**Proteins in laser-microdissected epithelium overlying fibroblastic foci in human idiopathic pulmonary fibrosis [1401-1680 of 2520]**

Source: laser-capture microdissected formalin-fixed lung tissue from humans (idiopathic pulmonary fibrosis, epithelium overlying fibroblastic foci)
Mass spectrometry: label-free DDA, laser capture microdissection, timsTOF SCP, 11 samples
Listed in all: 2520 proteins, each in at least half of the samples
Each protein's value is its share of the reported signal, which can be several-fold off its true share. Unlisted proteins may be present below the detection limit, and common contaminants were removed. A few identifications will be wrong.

Myotrophin (MTPN): 62 ppm; Ribonuclease 7 (RNASE7): 62 ppm; Hematopoietic lineage cell-specific protein (HCLS1): 62 ppm; 26S proteasome non-ATPase regulatory subunit 4 (PSMD4): 62 ppm; Small ribosomal subunit protein uS19 (RPS15): 62 ppm; Non-secretory ribonuclease (RNASE2): 61 ppm; Glucose 1,6-bisphosphate synthase (PGM2L1): 61 ppm; Serine/threonine-protein kinase MRCK beta (CDC42BPB): 61 ppm; C4b-binding protein alpha chain (C4BPA): 61 ppm; Protein 4.2 (EPB42): 61 ppm; Cystatin-C (CST3): 61 ppm; Mitofusin-2 (MFN2): 60 ppm; Lactoylglutathione lyase (GLO1): 60 ppm; Tubulin-specific chaperone A (TBCA): 60 ppm; Coiled-coil domain-containing protein 6 (CCDC6): 60 ppm; Paraspeckle component 1 (PSPC1): 60 ppm; Signal peptidase complex catalytic subunit SEC11A (SEC11A): 60 ppm; Serine/threonine-protein kinase PAK 2 (PAK2): 59 ppm; Coagulation factor XIII A chain (F13A1): 59 ppm; Fatty acid-binding protein, heart (FABP3): 59 ppm; Coiled-coil domain-containing protein 124 (CCDC124): 59 ppm; D-aminoacyl-tRNA deacylase 1 (DTD1): 59 ppm; 116 kDa U5 small nuclear ribonucleoprotein component (EFTUD2): 59 ppm; Small nuclear ribonucleoprotein F (SNRPF): 59 ppm; Tyrosine--tRNA ligase, cytoplasmic (YARS1): 58 ppm; Heterogeneous nuclear ribonucleoprotein U-like protein 1 (HNRNPUL1): 58 ppm; Omega-amidase NIT2 (NIT2): 58 ppm.
Dynamin-like GTPase OPA1, mitochondrial (OPA1): 58 ppm; Glycogen debranching enzyme (AGL): 58 ppm; Alpha-1B-glycoprotein (A1BG): 58 ppm; CD63 antigen (CD63): 58 ppm; Hypoxanthine-guanine phosphoribosyltransferase (HPRT1): 58 ppm; Protein TFG (TFG): 58 ppm; Thiosulfate sulfurtransferase (TST): 58 ppm; Disintegrin and metalloproteinase domain-containing protein 10 (ADAM10): 58 ppm; Collagen alpha-1(VII) chain (COL7A1): 58 ppm; Serine/arginine-rich splicing factor 9 (SRSF9): 58 ppm; Plasminogen receptor (KT) (PLGRKT): 58 ppm; Peroxisomal 2,4-dienoyl-CoA reductase [(3E)-enoyl-CoA-producing] (DECR2): 58 ppm; Intermembrane lipid transfer protein VPS13C (VPS13C): 57 ppm; Prefoldin subunit 2 (PFDN2): 57 ppm; Methionine--tRNA ligase, cytoplasmic (MARS1): 57 ppm; DnaJ homolog subfamily B member 1 (DNAJB1): 57 ppm; Lymphocyte antigen 6D (LY6D): 57 ppm; Basigin (BSG): 57 ppm; Signal peptidase complex subunit 3 (SPCS3): 57 ppm; Cytosolic phospholipase A2 epsilon (PLA2G4E): 57 ppm; Nuclear transport factor 2 (NUTF2): 57 ppm; Extracellular superoxide dismutase [Cu-Zn] (SOD3): 57 ppm; Argininosuccinate lyase (ASL): 57 ppm; Carboxypeptidase M (CPM): 57 ppm; Vacuolar protein sorting-associated protein 11 homolog (VPS11): 57 ppm; Adenosine kinase (ADK): 57 ppm; Gamma-interferon-inducible lysosomal thiol reductase (IFI30): 57 ppm.
Isobutyryl-CoA dehydrogenase, mitochondrial (ACAD8): 57 ppm; Inorganic pyrophosphatase 2, mitochondrial (PPA2): 57 ppm; Transmembrane 9 superfamily member 4 (TM9SF4): 57 ppm; Adenosine 5'-monophosphoramidase HINT1 (HINT1): 56 ppm; Cytochrome c oxidase subunit 7A2, mitochondrial (COX7A2): 56 ppm; Nuclear receptor corepressor 1 (NCOR1): 56 ppm; Calpain small subunit 2 (CAPNS2): 56 ppm; Inactive tyrosine-protein kinase 7 (PTK7): 56 ppm; Switch-associated protein 70 (SWAP70): 56 ppm; Mitochondrial-processing peptidase subunit alpha (PMPCA): 56 ppm; KH domain-containing RNA-binding protein QKI (QKI): 56 ppm; Transformer-2 protein homolog alpha (TRA2A): 56 ppm; DnaJ homolog subfamily A member 1 (DNAJA1): 56 ppm; Serine dehydratase-like (SDSL): 56 ppm; Peflin (PEF1): 56 ppm; Vacuolar protein sorting-associated protein 29 (VPS29): 56 ppm; Transcriptional activator protein Pur-alpha (PURA): 56 ppm; Charged multivesicular body protein 3 (CHMP3): 55 ppm; RNA-binding protein 4 (RBM4): 55 ppm; Talin-2 (TLN2): 55 ppm; Glutathione S-transferase A2 (GSTA2): 55 ppm; Glutamine synthetase (GLUL): 55 ppm; Translationally-controlled tumor protein (TPT1): 55 ppm; Glyoxylate reductase/hydroxypyruvate reductase (GRHPR): 55 ppm; Voltage-gated monoatomic cation channel TMEM109 (TMEM109): 55 ppm; Protein AMBP (AMBP): 55 ppm; Cathepsin E (CTSE): 55 ppm.
ATP-dependent 6-phosphofructokinase, platelet type (PFKP): 55 ppm; ER membrane protein complex subunit 2 (EMC2): 54 ppm; Inositol monophosphatase 1 (IMPA1): 54 ppm; RNA-binding protein 39 (RBM39): 54 ppm; Signal recognition particle subunit SRP54 (SRP54): 54 ppm; Histone H1.10 (H1-10): 54 ppm; E3 ubiquitin-protein ligase HUWE1 (HUWE1): 54 ppm; Signal recognition particle 9 kDa protein (SRP9): 54 ppm; Serine/threonine-protein phosphatase 2A catalytic subunit beta isoform (PPP2CB): 54 ppm; Structural maintenance of chromosomes protein 3 (SMC3): 54 ppm; Glycogenin-1 (GYG1): 54 ppm; Alkaline phosphatase, tissue-nonspecific isozyme (ALPL): 54 ppm; THUMP domain-containing protein 1 (THUMPD1): 54 ppm; Carnitine O-palmitoyltransferase 2, mitochondrial (CPT2): 54 ppm; Tumor protein D54 (TPD52L2): 54 ppm; Signal recognition particle receptor subunit beta (SRPRB): 53 ppm; DnaJ homolog subfamily B member 2 (DNAJB2): 53 ppm; Methionine adenosyltransferase 2 subunit beta (MAT2B): 53 ppm; Glutamine-dependent NAD(+) synthetase (NADSYN1): 53 ppm; MAP7 domain-containing protein 1 (MAP7D1): 53 ppm; Lupus La protein (SSB): 53 ppm; Apolipoprotein C-III (APOC3): 53 ppm; Chloride intracellular channel protein 6 (CLIC6): 53 ppm; Lanosterol synthase (LSS): 53 ppm; Long-chain fatty acid transport protein 3 (SLC27A3): 53 ppm; NPC intracellular cholesterol transporter 1 (NPC1): 53 ppm; Obg-like ATPase 1 (OLA1): 53 ppm.
Ribosomal protein S6 kinase alpha-3 (RPS6KA3): 53 ppm; Pterin-4-alpha-carbinolamine dehydratase (PCBD1): 52 ppm; Antigen peptide transporter 1 (TAP1): 52 ppm; Complement C5 (C5): 52 ppm; Tripartite motif-containing protein 29 (TRIM29): 52 ppm; Dipeptidyl peptidase 1 (CTSC): 52 ppm; NADH dehydrogenase [ubiquinone] 1 beta subcomplex subunit 4 (NDUFB4): 52 ppm; Plasma membrane ascorbate-dependent reductase CYBRD1 (CYBRD1): 52 ppm; Nucleoside diphosphate kinase 3 (NME3): 52 ppm; Glutathione S-transferase Mu 3 (GSTM3): 51 ppm; E3 ubiquitin-protein ligase TRIM21 (TRIM21): 51 ppm; Mitotic spindle assembly checkpoint protein MAD1 (MAD1L1): 51 ppm; Signal recognition particle 14 kDa protein (SRP14): 51 ppm; Mitochondrial proton/calcium exchanger protein (LETM1): 51 ppm; Apoptosis inhibitor 5 (API5): 51 ppm; Dual oxidase 1 (DUOX1): 51 ppm; Ras GTPase-activating-like protein IQGAP2 (IQGAP2): 51 ppm; Putative glutamine amidotransferase-like class 1 domain-containing protein 3B, mitochondrial (GATD3B): 51 ppm; RelA-associated inhibitor (PPP1R13L): 51 ppm; Beta-galactosidase (GLB1): 51 ppm; N-sulphoglucosamine sulphohydrolase (SGSH): 51 ppm; Protein mono-ADP-ribosyltransferase PARP9 (PARP9): 51 ppm; Acetyl-CoA acetyltransferase, cytosolic (ACAT2): 50 ppm; Cytidine deaminase (CDA): 50 ppm; Claudin-1 (CLDN1): 50 ppm; Voltage-gated hydrogen channel 1 (HVCN1): 50 ppm; SWI/SNF-related matrix-associated actin-dependent regulator of chromatin subfamily A member 5 (SMARCA5): 50 ppm.
Y-box-binding protein 3 (YBX3): 50 ppm; (3R)-3-hydroxyacyl-CoA dehydrogenase (HSD17B8): 50 ppm; Calcium-transporting ATPase type 2C member 1 (ATP2C1): 50 ppm; Laminin subunit gamma-2 (LAMC2): 50 ppm; Lysophosphatidylcholine acyltransferase 2 (LPCAT2): 50 ppm; Extended synaptotagmin-2 (ESYT2): 50 ppm; Chromatin target of PRMT1 protein (CHTOP): 50 ppm; FAS-associated factor 2 (FAF2): 50 ppm; Protein mago nashi homolog 2 (MAGOHB): 50 ppm; SUMO-activating enzyme subunit 1 (SAE1): 50 ppm; Coronin-1B (CORO1B): 49 ppm; Glycogen phosphorylase, liver form (PYGL): 49 ppm; Caveolin-1 (CAV1): 49 ppm; PITH domain-containing protein 1 (PITHD1): 49 ppm; U6 snRNA-associated Sm-like protein LSm3 (LSM3): 49 ppm; Progranulin (GRN): 49 ppm; Advanced glycosylation end product-specific receptor (AGER): 49 ppm; Protein spinster homolog 1 (SPNS1): 49 ppm; 26S proteasome non-ATPase regulatory subunit 8 (PSMD8): 49 ppm; Conserved oligomeric Golgi complex subunit 2 (COG2): 49 ppm; Chitinase-3-like protein 1 (CHI3L1): 49 ppm; Epidermal growth factor receptor kinase substrate 8-like protein 1 (EPS8L1): 49 ppm; Cyclin-dependent kinase 11B (CDK11B): 48 ppm; Diphosphomevalonate decarboxylase (MVD): 48 ppm; Translocon-associated protein subunit delta (SSR4): 48 ppm; Protein NDRG1 (NDRG1): 48 ppm; Apolipoprotein A-II (APOA2): 48 ppm.
Transforming acidic coiled-coil-containing protein 2 (TACC2): 48 ppm; T-complex protein 1 subunit zeta-2 (CCT6B): 48 ppm; 3-hydroxyisobutyryl-CoA hydrolase, mitochondrial (HIBCH): 48 ppm; Protein phosphatase 1A (PPM1A): 48 ppm; Eukaryotic translation initiation factor 5B (EIF5B): 48 ppm; Rho GTPase-activating protein 18 (ARHGAP18): 48 ppm; Eukaryotic translation initiation factor 5 (EIF5): 48 ppm; Transcription factor A, mitochondrial (TFAM): 48 ppm; Serine/threonine-protein phosphatase 4 catalytic subunit (PPP4C): 47 ppm; Signal peptide peptidase (HM13): 47 ppm; Sorting nexin-12 (SNX12): 47 ppm; Angiotensin-converting enzyme (ACE): 47 ppm; Electrogenic aspartate/glutamate antiporter SLC25A13, mitochondrial (SLC25A13): 47 ppm; Epithelial splicing regulatory protein 2 (ESRP2): 47 ppm; Leucine-rich repeat-containing protein 47 (LRRC47): 47 ppm; Astrocytic phosphoprotein PEA-15 (PEA15): 47 ppm; Tyrosine-protein kinase CSK (CSK): 47 ppm; SUMO-activating enzyme subunit 2 (UBA2): 47 ppm; High affinity immunoglobulin epsilon receptor subunit gamma (FCER1G): 47 ppm; Transmembrane 9 superfamily member 2 (TM9SF2): 47 ppm; Transcription elongation factor SPT5 (SUPT5H): 47 ppm; Splicing factor 1 (SF1): 47 ppm; Histone H1.3 (H1-3): 47 ppm; Mitogen-activated protein kinase 14 (MAPK14): 47 ppm; CDP-diacylglycerol--inositol 3-phosphatidyltransferase (CDIPT): 47 ppm; Protein NDRG2 (NDRG2): 47 ppm; Nuclear ubiquitous casein and cyclin-dependent kinase substrate 1 (NUCKS1): 47 ppm.
WW domain-binding protein 2 (WBP2): 46 ppm; ADP-ribosylhydrolase ARH3 (ADPRS): 46 ppm; Choline transporter-like protein 2 (SLC44A2): 46 ppm; Calpastatin (CAST): 46 ppm; Aquaporin-1 (AQP1): 46 ppm; Protein THEM6 (THEM6): 46 ppm; Fermitin family homolog 2 (FERMT2): 46 ppm; PEST proteolytic signal-containing nuclear protein (PCNP): 46 ppm; V-type proton ATPase subunit H (ATP6V1H): 46 ppm; Tyrosine-protein phosphatase non-receptor type 11 (PTPN11): 46 ppm; Pyridine nucleotide-disulfide oxidoreductase domain-containing protein 2 (PYROXD2): 46 ppm; Electrogenic aspartate/glutamate antiporter SLC25A12, mitochondrial (SLC25A12): 46 ppm; Programmed cell death protein 5 (PDCD5): 46 ppm; Fumarylacetoacetase (FAH): 46 ppm; Beta-2-syntrophin (SNTB2): 46 ppm; Large ribosomal subunit protein uL6 (RPL9): 46 ppm; LIM and senescent cell antigen-like-containing domain protein 1 (LIMS1): 45 ppm; NADH dehydrogenase [ubiquinone] iron-sulfur protein 7, mitochondrial (NDUFS7): 45 ppm; Integrin alpha-2 (ITGA2): 45 ppm; E3 ubiquitin-protein ligase UBR4 (UBR4): 45 ppm; Inosine-5'-monophosphate dehydrogenase 2 (IMPDH2): 45 ppm; Saccharopine dehydrogenase-like oxidoreductase (SCCPDH): 45 ppm; Transmembrane emp24 domain-containing protein 1 (TMED1): 45 ppm; Ras-related protein Rab-27B (RAB27B): 45 ppm; LIM and calponin homology domains-containing protein 1 (LIMCH1): 45 ppm; Complement decay-accelerating factor (CD55): 45 ppm; Succinyl-CoA:3-ketoacid coenzyme A transferase 1, mitochondrial (OXCT1): 45 ppm.
Small ribosomal subunit protein eS24 (RPS24): 45 ppm; Polyunsaturated fatty acid 5-lipoxygenase (ALOX5): 45 ppm; Propionyl-CoA carboxylase beta chain, mitochondrial (PCCB): 44 ppm; Aquaporin-4 (AQP4): 44 ppm; Asparagine--tRNA ligase, cytoplasmic (NARS1): 44 ppm; Neuroplastin (NPTN): 44 ppm; Phosphomannomutase 2 (PMM2): 44 ppm; SNARE-associated protein Snapin (SNAPIN): 44 ppm; Phenylalanine--tRNA ligase alpha subunit (FARSA): 44 ppm; Importin-7 (IPO7): 44 ppm; Tartrate-resistant acid phosphatase type 5 (ACP5): 44 ppm; Phosphatidylinositol 4-kinase type 2-alpha (PI4K2A): 44 ppm; Glyoxalase domain-containing protein 4 (GLOD4): 44 ppm; Large ribosomal subunit protein eL32 (RPL32): 44 ppm; Hydroxymethylglutaryl-CoA lyase, mitochondrial (HMGCL): 44 ppm; Platelet endothelial cell adhesion molecule (PECAM1): 44 ppm; IST1 homolog (IST1): 44 ppm; Serine-threonine kinase receptor-associated protein (STRAP): 44 ppm; Mesencephalic astrocyte-derived neurotrophic factor (MANF): 44 ppm; N-acetylneuraminate-9-phosphate synthase (NANS): 43 ppm; Transforming growth factor beta-1-induced transcript 1 protein (TGFB1I1): 43 ppm; Ubiquitin-like-conjugating enzyme ATG3 (ATG3): 43 ppm; Small ribosomal subunit protein eS12 (RPS12): 43 ppm; Cell division cycle 5-like protein (CDC5L): 43 ppm; Nicotinamide N-methyltransferase (NNMT): 43 ppm; Ubiquitin-like FUBI-ribosomal protein eS30 fusion protein (FAU): 43 ppm; RNA-binding protein 26 (RBM26): 42 ppm.
Inhibitor of nuclear factor kappa-B kinase subunit beta (IKBKB): 42 ppm; Lymphocyte-specific protein 1 (LSP1): 42 ppm; Bcl-2-associated transcription factor 1 (BCLAF1): 42 ppm; Annexin A8-like protein 1 (ANXA8L1): 42 ppm; Profilin-2 (PFN2): 42 ppm; Arfaptin-1 (ARFIP1): 42 ppm; Peroxisomal acyl-coenzyme A oxidase 1 (ACOX1): 42 ppm; Propionyl-CoA carboxylase alpha chain, mitochondrial (PCCA): 42 ppm; Structural maintenance of chromosomes protein 1A (SMC1A): 42 ppm; Actin-binding LIM protein 1 (ABLIM1): 42 ppm; Presequence protease, mitochondrial (PITRM1): 42 ppm; Very-long-chain enoyl-CoA reductase (TECR): 42 ppm; Probable serine carboxypeptidase CPVL (CPVL): 42 ppm; PDZ and LIM domain protein 5 (PDLIM5): 42 ppm; Nucleoporin NUP35 (NUP35): 42 ppm; Glycine--tRNA ligase (GARS1): 42 ppm; Laminin subunit alpha-3 (LAMA3): 42 ppm; ADP-ribosylation factor-like protein 8B (ARL8B): 42 ppm; Guanine nucleotide-binding protein G(i) subunit alpha-3 (GNAI3): 41 ppm; Cell division cycle and apoptosis regulator protein 1 (CCAR1): 41 ppm; GDH/6PGL endoplasmic bifunctional protein (H6PD): 41 ppm; Complement C1q subcomponent subunit B (C1QB): 41 ppm; AP-2 complex subunit sigma (AP2S1): 41 ppm; Ras-related protein Rab-27A (RAB27A): 41 ppm; Prefoldin subunit 1 (PFDN1): 41 ppm; Procollagen-lysine,2-oxoglutarate 5-dioxygenase 1 (PLOD1): 41 ppm; Alpha-N-acetylgalactosaminidase (NAGA): 41 ppm.
cAMP-dependent protein kinase type I-alpha regulatory subunit (PRKAR1A): 41 ppm; Occludin (OCLN): 41 ppm; Eukaryotic translation initiation factor 3 subunit K (EIF3K): 41 ppm; Ectonucleoside triphosphate diphosphohydrolase 1 (ENTPD1): 41 ppm; Proliferating cell nuclear antigen (PCNA): 40 ppm; Latexin (LXN): 40 ppm; Double-stranded RNA-binding protein Staufen homolog 1 (STAU1): 40 ppm; Protein unc-45 homolog A (UNC45A): 40 ppm; Protein PRRC1 (PRRC1): 40 ppm; Heterogeneous nuclear ribonucleoprotein A0 (HNRNPA0): 40 ppm.